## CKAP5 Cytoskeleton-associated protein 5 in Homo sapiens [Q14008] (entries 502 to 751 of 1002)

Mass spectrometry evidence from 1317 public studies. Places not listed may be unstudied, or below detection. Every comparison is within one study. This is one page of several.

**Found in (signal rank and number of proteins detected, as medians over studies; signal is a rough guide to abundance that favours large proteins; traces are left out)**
KM12SM cells  #1500 of 6700 (1 study)
motor cortex  #1000 of 3000 (1 study)
T cells  #1200 of 4200 (6 studies, 460 to 1700)
KM12C cells  #1500 of 6800 (1 study)
DU145 cells  #1500 of 6200 (2 studies, 960 to 2000)
bone marrow mesenchymal stromal cells  #1300 of 4800 (2 studies, 910 to 1700)
2102Ep cells  #1100 of 3200 (1 study)
carotid atherosclerotic plaque  #1300 of 4400 (1 study)
MKN cells  #890 of 2200 (1 study)
dermal fibroblasts  #1400 of 5300 (10 studies, middle half 1200 to 1500)
THP-1 cells  #1300 of 4600 (18 studies, middle half 900 to 1900)
parietal cortex  #1200 of 3700 (1 study)
occipital cortex  #1200 of 3800 (1 study)
umbilical vein endothelial cells  #1400 of 5400 (5 studies, 920 to 1900)
skeletal muscle myotubes  #1100 of 3400 (2 studies, 610 to 1600)
VCaP cells  #1500 of 6300 (2 studies, 1100 to 1900)
BEAS-2B cells  #1400 of 5100 (2 studies, 1000 to 1700)
NBL-S cells  #1200 of 3900 (1 study)
ovarian carcinoma  #1300 of 4400 (1 study)
frontal cortex  #1200 of 3700 (5 studies, 490 to 2000)
PC-3 and PC-3M cells  #990 of 2600 (1 study)
patient-derived glioblastoma cells  #1200 of 4100 (1 study)
intestinal epithelial cell monolayers  #1400 of 5500 (1 study)
THP-1 macrophages  #1400 of 4800 (8 studies, middle half 640 to 1800)
UMRC-2 cells  #960 of 2400 (1 study)
A375R cells  #1500 of 5600 (1 study)
brain endothelial cells  #1800 of 8500 (1 study)
neurons  #1500 of 5800 (1 study)
H460 cells  #1400 of 4800 (2 studies, 750 to 2000)
143B cells  #1300 of 4500 (1 study)
aortic endothelial cells  #1600 of 6100 (2 studies, 1100 to 2000)
Caki-2 cells  #1100 of 3300 (1 study)
gingival fibroblasts (Homo sapiens with Human alphaherpesvirus 1)  #1400 of 5200 (1 study)
memory T cells  #1500 of 5500 (1 study)
VM-Cub-1 cells  #980 of 2400 (1 study)
left atrium  #1500 of 5300 (1 study)
H441 cells  #1800 of 7700 (2 studies, 1700 to 1900)
MV4-11 cells  #1600 of 6300 (6 studies, 930 to 2300)
intrahepatic cholangiocarcinoma cell lines  #1100 of 2700 (1 study)
kidney endothelial cells  #1900 of 8500 (1 study)
lung endothelial cells  #1900 of 8500 (1 study)
stem cell-derived cardiomyocyte aggregates  #1300 of 4000 (1 study)
Capan-2 cells  #1300 of 3700 (2 studies, 1100 to 1400)
cartilage chondrocytes  #1200 of 3100 (1 study)
QH cells  #1200 of 3500 (1 study)
meningioma  #680 of 1100 (1 study)
SK-MEL-2 cells  #1700 of 6600 (1 study)
skin fibroblasts  #1300 of 3900 (8 studies, middle half 660 to 1500)
PANC-1 and stellate cell co-culture  #990 of 2200 (1 study)
colon cancer cells  #1700 of 6100 (1 study)
limbal epithelial stem cells  #1400 of 4100 (1 study)
low-density neutrophils  #1200 of 3200 (1 study)
HT-1080 cells  #1500 of 5000 (5 studies, 480 to 1800)
NCI-H838 cells  #1200 of 3100 (1 study)
coronary artery smooth muscle cells  #1300 of 3600 (2 studies)
bone marrow reticulocytes  #890 of 1700 (1 study)
olfactory bulb  #1200 of 3000 (2 studies, 1100 to 1300)
bone marrow plasma cells  #1500 of 4900 (2 studies, 380 to 2600)
sperm  #1400 of 4000 (5 studies, 440 to 3200)
Caki-1 cells  #1100 of 2800 (2 studies, 810 to 1500)
CHP-212 cells  #950 of 1900 (1 study)
bone marrow mesenchymal progenitor cells  #1300 of 3500 (1 study)
PEO1 cells  #1700 of 6300 (1 study)
HepG2 cells  #1700 of 5800 (21 studies, middle half 850 to 1900)
SK-N-SH cells (Homo sapiens with Japanese encephalitis virus)  #1200 of 3200 (1 study)
SUIT-2 cells  #1000 of 2300 (2 studies, 910 to 1200)
NLF cells  #1300 of 3600 (1 study)
adrenal gland  #1800 of 6900 (2 studies, 1200 to 2400)
BeWo b30 cells  #1400 of 4000 (1 study)
breast  #1700 of 5900 (3 studies, 670 to 2600)
SU-DIPGXIII cells  #1100 of 2600 (1 study)
frontal lobe  #1200 of 3000 (1 study)
monocytes  #1300 of 3400 (2 studies, 1000 to 1600)
H1688 cells  #1000 of 2200 (1 study)
brainstem  #1400 of 4000 (1 study)
CD3+ T cells  #1200 of 3100 (1 study)
blastocyst  #1700 of 5800 (1 study)
PL45 cells  #1100 of 2500 (1 study)
C1R cells  #1100 of 2200 (1 study)
olfactory neuroepithelial cells  #1200 of 2900 (1 study)
myocardium  #1700 of 6000 (1 study)
SK-N-SH cells (Homo sapiens with West Nile virus)  #1300 of 3200 (1 study)
ReN-derived astrocytes  #1100 of 2300 (1 study)
OV231 cells  #1900 of 7200 (1 study)
HPDE cells  #1100 of 2500 (1 study)
BE(2)-C cells  #1700 of 5400 (2 studies, 1500 to 1900)
iPSC-derived midbrain dopaminergic neurons  #1900 of 6800 (2 studies, 950 to 2800)
NCI-H23 cells  #1700 of 5400 (2 studies, 1600 to 1800)
CD4+ CAR-T cells  #1600 of 5100 (1 study)
colon mucosa  #1500 of 4200 (3 studies, 1100 to 2100)
LGG275 astrocytoma cells  #1700 of 5300 (1 study)
cardiac endothelial cells  #2100 of 8400 (1 study)
RD cells (Homo sapiens with Enterovirus A71)  #1200 of 2600 (1 study)
maternal-fetal contact region  #800 of 1200 (1 study)
epidermis of skin equivalent  #1400 of 3700 (1 study)
AML cells  #1800 of 5800 (4 studies, 90 to 2800)
colon  #1500 of 4400 (5 studies, 1200 to 2400)
hESC-derived organoids  #2000 of 7200 (1 study)
LPS141 cells  #1900 of 6600 (1 study)
Huh-7 Lunet cells  #1200 of 2700 (1 study)
iPSC-derived macrophages  #1600 of 4500 (4 studies, 1400 to 1800)
granulosa cells  #1500 of 4000 (4 studies, 900 to 2100)
hematopoietic stem cells  #1400 of 3500 (1 study)
skin  #1400 of 3600 (8 studies, middle half 600 to 1700)
LN-229 cells  #1100 of 2000 (2 studies, 620 to 1500)
MDA-MB-415 cells  #1500 of 4000 (1 study)
conventional CD4+ T cells  #1300 of 3000 (1 study)
perirhinal cortex  #1700 of 4900 (1 study)
mature monocyte-derived dendritic cells (Homo sapiens with human herpesvirus 1)  #1500 of 3800 (1 study)
vertebra  #1800 of 5700 (1 study)
sensorimotor cortex  #1400 of 3200 (1 study)
liver endothelial cells  #2200 of 8400 (1 study)
blood outgrowth endothelial cells  #2200 of 8300 (1 study)
LN-18 cells  #1200 of 2300 (1 study)
imBMEP-A cells  #1500 of 3500 (1 study)
3D bone model  #1400 of 3300 (1 study)
entorhinal cortex  #1700 of 4800 (1 study)
SK-N-SH cells  #1400 of 3300 (1 study)
A431 cells  #2200 of 7900 (3 studies, 1800 to 3400)
middle temporal gyrus  #1400 of 3200 (1 study)
brown adipocytes  #1400 of 3100 (1 study)
peripheral blood leukocytes  #1600 of 4100 (1 study)
pelvis  #1800 of 5400 (1 study)
HGEK-16 gingival keratinocytes  #1400 of 3100 (1 study)
skin tumor  #2000 of 6500 (1 study)
MUTZ-3 cells  #1600 of 4200 (1 study)
lung adenocarcinoma cells  #2100 of 7100 (2 studies, 630 to 3600)
induced hepatocytes  #1900 of 5900 (1 study)
Hs 766T cells  #1200 of 2400 (2 studies, 1200 to 1300)
spleen  #1500 of 3200 (1 study)
HGEK-16 gingival keratinocytes (Homo sapiens with Aggregatibacter aphrophilus)  #1500 of 3300 (1 study)
liver spheroids  #2000 of 5900 (1 study)
SK-HEP-1 cells  #1500 of 3600 (1 study)
pancreatic islets  #1800 of 4700 (3 studies, 1400 to 2700)
regulatory T cells  #1400 of 3100 (1 study)
HGEK-16 gingival keratinocytes (Homo sapiens with Aggregatibacter aphrophilus with Aggregatibacter actinomycetemcomitans)  #1500 of 3300 (1 study)
Huh7 xenograft tumor (Homo sapiens with Mus musculus)  #1700 of 4400 (1 study)
HFF-1 cells  #1800 of 4700 (4 studies, 590 to 2600)
skin organoid epidermis  #2200 of 7100 (1 study)
colorectal tumor  #1900 of 5100 (4 studies, 1300 to 2100)
AML blasts  #2000 of 5800 (2 studies, 1500 to 2500)
OMM2.5 cells  #1500 of 3400 (1 study)
HMEC-1 cells  #1500 of 3300 (1 study)
MDA-MB-435 cells  #1200 of 2000 (1 study)
esophagus  #2000 of 5800 (3 studies, 1100 to 2200)
soleus muscle  #1800 of 4700 (2 studies, 1200 to 2500)
CA1 region of hippocampus  #1900 of 5300 (1 study)
diffuse intrinsic pontine glioma cells  #1400 of 2600 (1 study)
HGEK-16 gingival keratinocytes (Homo sapiens with Aggregatibacter actinomycetemcomitans)  #1500 of 3300 (1 study)
skull  #1900 of 5100 (1 study)
skeletal muscle fibers  #1300 of 2400 (1 study)
HCC1937 cells  #1700 of 4100 (1 study)
adipose tissue mast cells  #1500 of 3000 (1 study)
vertebra bone marrow  #2000 of 5400 (1 study)
monocyte-derived mature dendritic cells  #1700 of 3900 (1 study)
placental villi (Homo sapiens with Zika virus)  #1600 of 3200 (1 study)
high-grade glioma  #1600 of 3500 (2 studies, 1500 to 1800)
CFPAC-1 cells  #1300 of 2200 (2 studies, 1100 to 1500)
pelvis bone marrow  #2000 of 5500 (1 study)
intestinal organoid monolayers (Homo sapiens with microbial community)  #2200 of 6300 (1 study)
kidney organoids  #1700 of 3800 (2 studies, 1600 to 1900)
intermediate monocytes  #1800 of 4100 (1 study)
pancreatic β-like cell spheroids  #1400 of 2400 (1 study)
glioblastoma primary cells  #1600 of 3200 (1 study)
articular chondrocytes  #2400 of 7200 (1 study)
aortic smooth muscle cells  #2100 of 5300 (1 study)
pheochromocytoma cells  #1700 of 3600 (1 study)
skin mast cells  #1500 of 2900 (1 study)
placental villi  #1600 of 3200 (1 study)
OMM2.3 cells  #1600 of 3300 (1 study)
CD8+ T cells  #1500 of 2800 (2 studies, 1300 to 1700)
cardiac fibroblasts  #1600 of 3200 (2 studies, 1100 to 2100)
lung tumor  #2000 of 4700 (5 studies, 590 to 2200)
IMR-90 cells  #2500 of 7500 (1 study)
umbilical cord blood  #1400 of 2200 (1 study)
bronchoalveolar lavage fluid  #2000 of 4600 (1 study)
blood  #1700 of 3400 (1 study)
leukemic stem/progenitor cells  #2600 of 7800 (1 study)
exocrine pancreas parenchyma  #2300 of 5900 (1 study)
coronary artery endothelial cells  #1900 of 3900 (2 studies, 1800 to 1900)
monocyte-derived mature dendritic cells (Homo sapiens with Human alphaherpesvirus 1)  #1900 of 3900 (1 study)
neutrophils  #1600 of 2900 (5 studies, 220 to 2700)
skull bone marrow  #2000 of 4300 (1 study)
patient-derived tumoroids  #2400 of 6600 (1 study)
thymus  #1700 of 3100 (1 study)
paraganglioma  #1800 of 3500 (1 study)
ascending colon  #1400 of 2300 (1 study)
mobilized peripheral blood CD34+ cells  #2700 of 8300 (1 study)
CuFi-5 cells  #1800 of 3700 (1 study)
pancreas  #2400 of 6300 (2 studies, 1700 to 3100)
adipose-derived stem cells  #1700 of 3100 (1 study)
trigeminal ganglion  #1500 of 2300 (1 study)
colon goblet cells  #2500 of 6800 (1 study)
pancreatic tumor epithelium  #1700 of 3200 (1 study)
breast tumor  #2000 of 4400 (6 studies, 1100 to 2500)
NCI-H2030 cells  #2300 of 5600 (2 studies, 2200 to 2500)
stem cell-derived islets  #2100 of 4700 (1 study)
gingival crevicular fluid (Homo sapiens with microbial community)  #1500 of 2500 (1 study)
RMG-1 cells  #1600 of 2500 (1 study)
epidermal keratinocytes  #1800 of 3400 (2 studies, 1400 to 2200)
C3A cells  #1800 of 3400 (1 study)
microglia  #2700 of 7200 (1 study)
left ventricle  #2200 of 5000 (5 studies, 910 to 2300)
HFF cells infected with parasites (Toxoplasma gondii with Homo sapiens)  #2000 of 4000 (1 study)
tear fluid  #1800 of 3200 (2 studies, 1600 to 2000)
bone marrow leukemic blasts  #1500 of 2200 (1 study)
THP-1 cells (Homo sapiens with Mycobacterium marinum)  #1800 of 3100 (1 study)
endothelial colony forming cells  #2900 of 8300 (1 study)
VL-17A cells  #2500 of 6100 (1 study)
cardiac microtissue  #1800 of 3300 (1 study)
right atrial appendage  #2000 of 3900 (1 study)
heart  #1900 of 3500 (4 studies, 620 to 2600)
mature monocyte-derived dendritic cells  #2000 of 3800 (1 study)
thoracic aorta  #2700 of 6800 (1 study)
liver metastasis  #2700 of 7000 (1 study)
WI-38 cells  #1600 of 2500 (1 study)
adipocytes  #2000 of 3700 (2 studies, 1200 to 2700)
SK-N-BE(2)-C cells  #2200 of 4700 (1 study)
ileum  #1900 of 3500 (1 study)
stratum corneum  #1900 of 3500 (1 study)
blood neutrophils  #2100 of 4000 (6 studies, 800 to 2600)
SW1710 cells  #1700 of 2500 (1 study)
hepatocytes  #2400 of 5100 (3 studies, 2200 to 3200)
teratoma  #1900 of 3400 (1 study)
anterior lens capsule  #2400 of 5500 (1 study)
EBC-1 cells  #2800 of 7100 (1 study)
honeycomb cyst airway  #2000 of 3500 (1 study)
mitral valve  #1800 of 3000 (1 study)
colon submucosa/wall  #1800 of 3000 (1 study)
chronic lymphocytic leukemia cells  #2100 of 3800 (3 studies, 1800 to 2600)
circulating osteoprogenitor cells  #1800 of 2900 (1 study)
bile duct  #2300 of 4600 (1 study)
transplanted colon organoids  #2300 of 4700 (1 study)
endometrium  #2200 of 4000 (1 study)
kidney  #2300 of 4500 (3 studies, 2200 to 3200)
liver  #2500 of 5100 (11 studies, middle half 2100 to 2900)
kidney tubules  #2400 of 5000 (1 study)
oral squamous cell carcinoma  #2400 of 4600 (1 study)
HK-2 cells  #2400 of 4600 (2 studies, 2000 to 2800)
monocyte-derived mature dendritic cells (Homo sapiens with Human alphaherpesvirus 2)  #2200 of 3900 (1 study)
occipital artery  #2300 of 4200 (1 study)
skeletal muscle  #2400 of 4400 (4 studies, 1500 to 2800)
jejunal enteroids  #2900 of 6700 (1 study)
right ventricle myocardium  #1800 of 2600 (1 study)
internal thoracic artery endothelial cells  #2000 of 3000 (1 study)
exocrine pancreas  #2800 of 5800 (2 studies)
olfactory mucosa  #2100 of 3300 (1 study)
medulla oblongata  #2000 of 2900 (1 study)
HFF-1 cells (Homo sapiens with Monkeypox virus)  #2100 of 3000 (1 study)
mature monocyte-derived dendritic cells (Homo sapiens with human herpesvirus 2)  #2300 of 3800 (1 study)